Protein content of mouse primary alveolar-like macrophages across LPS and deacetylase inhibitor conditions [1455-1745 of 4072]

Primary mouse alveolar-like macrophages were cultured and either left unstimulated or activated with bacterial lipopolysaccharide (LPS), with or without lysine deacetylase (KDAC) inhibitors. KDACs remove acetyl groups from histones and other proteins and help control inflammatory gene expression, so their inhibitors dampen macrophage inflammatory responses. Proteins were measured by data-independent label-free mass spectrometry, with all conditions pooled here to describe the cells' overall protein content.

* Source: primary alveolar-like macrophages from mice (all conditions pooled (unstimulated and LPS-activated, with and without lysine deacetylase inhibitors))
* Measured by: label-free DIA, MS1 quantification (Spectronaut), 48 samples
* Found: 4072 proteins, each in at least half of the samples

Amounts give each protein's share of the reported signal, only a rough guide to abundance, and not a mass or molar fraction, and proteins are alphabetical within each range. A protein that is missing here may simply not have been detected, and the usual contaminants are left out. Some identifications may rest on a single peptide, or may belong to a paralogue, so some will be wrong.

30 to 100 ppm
* Abhd14b
* Acadl
* Acads
* Acadsb
* Acadvl
* Acod1
* Acot2
* Acot8
* Acyp1
* Aifm1
* Aifm2
* Aim2
* Aip
* Aldh1l1
* Aldh3a1
* Alox5
* Amdhd2
* Ap2a1
* Apip
* Appl1
* Arhgap31
* Arhgef6
* Arl3
* Atad1
* Atp1b3
* Atp6v0d1
* Atp6v0d2
* Atxn10
* Aurkaip1
* Bag2
* Bcat2
* Bclaf1
* Bet1l
* Bid
* Bloc1s1
* Bop1
* Brd4
* Btk
* Camk2g
* Capn2
* Card11
* Casp3
* Cc2d1b
* Ccar1
* Ccdc93
* Cdk9
* Cep43
* Cers2
* Cfdp1
* Chchd7
* Chmp1b1
* Chmp1b2
* Clint1
* Clip1
* Cluh
* Cnpy4
* Coasy
* Commd8
* Copz1
* Cpne1
* Cpsf2
* Cpsf4
* Creb1
* Crkl
* Csnk1a1
* Cstf1
* Cttnbp2nl
* Dctn1
* Dctn3
* Dctn4
* Dda1
* Ddx24
* Def6
* Dhrsx
* Dnaja3
* Dnajb11
* Dnajc19
* Dnajc3
* Dnajc9
* Dock10
* Dock2
* Dusp3
* Dynll2
* Ebna1bp2
* Ecsit
* Eif2ak2
* Eif2b5
* Eif3f
* Eif3m
* Emc1
* Emd
* Eml4
* Etfdh
* Ethe1
* Exoc1
* Exoc5
* Exosc6
* Fam168a
* Fcgr1
* Fdx2
* Fdxr
* Fip1l1
* Fkbp3
* Fkbp5
* Fmnl3
* Ftl1
* Gatad2a
* Gatad2b
* Gatd3
* Gfm1
* Gins3
* Glrx3
* Glrx5
* Gls
* Grk2
* Gtf2b
* Hadhb
* Hat1
* Hck
* Hdac1
* Hexa
* Hip1
* Hnrnpa0
* Hsd17b10
* Hspa12a
* Ifit3
* Igbp1
* Ilkap
* Impdh2
* Inppl1
* Ipo4
* Ist1
* Jpt2
* Khdrbs1
* Lactb
* Lactb2
* Lamtor1
* Lig3
* Lman2
* Lmnb2
* Lrrc47
* Lrrfip2
* Lsm14a
* Lzic
* Mad2l1
* Map7d1
* Mapkapk2
* Mcl1
* Mical1
* Micos13
* Mkrn2
* Mmgt1
* Mrpl13
* Mrpl15
* Mrpl18
* Mrpl19
* Mrpl28
* Mrpl41
* Mrpl46
* Mrpl49
* Mrpl53
* Mrps16
* Mrtfb
* Mta2
* Mtch2
* Mtmr6
* Myadm
* Myo1e
* Naa11/Naa10
* Naa15
* Nadk
* Nagk
* Naxe
* Nck1
* Ndufb5
* Nifk
* Nipsnap3b
* Nop58
* Nploc4
* Ntpcr
* Nubp1
* Nucb2
* Osbp
* Oxsr1
* Pcyt2
* Pfas
* Pfdn5
* Pfkl
* Pigw
* Pld3
* Pls3
* Polr2b
* Polr2c
* Polr2e
* Polr2l
* Polr3c
* Ppih
* Ppp1r2
* Ppp1r8
* Ppp2r1b
* Ppp2r2a
* Ppp4r2
* Ppp5c
* Praf2
* Prkaa1
* Prpf40a
* Prpf6
* Prrc2a
* Prrc2c
* Psmb7
* Psmd14
* Psmf1
* Pstpip2
* Ptgr3
* Ptrh2
* Pyhin1
* Q6PIU9 (Uncharacterized protein FLJ45252 homolog)
* Q91V76 (Ester hydrolase C11orf54 homolog)
* Rab5a
* Ralb
* Ranbp2
* Rap2b
* Rbx1
* Rela
* Rfc3
* Rheb
* Rnaseh2b
* Rpl39
* Rps19bp1
* Rps24
* Rragb/Rraga
* Rrp1b
* Rrp7a
* Rrp9
* Rtf1
* Rwdd1
* Sart3
* Scarb1
* Sdhaf2
* Sf3b6
* Sh3bp1
* Slain2
* Slc25a1
* Slc25a24
* Smc3
* Snrpa
* Snrpa1
* Snx18
* Sp100
* Sp110
* Spryd7
* Srp14
* Srp54
* Srpk1
* Srsf5
* Steap3
* Stk3
* Strn
* Stxbp2
* Synj1
* Tars1
* Tcea1
* Tigar
* Timm10
* Timm50
* Tlr2
* Tmed4
* Tmem43
* Tpp2
* Trabd
* Triobp
* Trip4
* Tsc22d4
* Ubap2
* Ube2l3
* Ubqln4
* Ugdh
* Utp18
* Vcpip1
* Vps28
* Vps51
* Washc2
* Wdfy2
* Wdr82
* Wipi2
* Xdh
* Zc3hav1
* Znf326
* Znf593
* Znf622
* Zranb2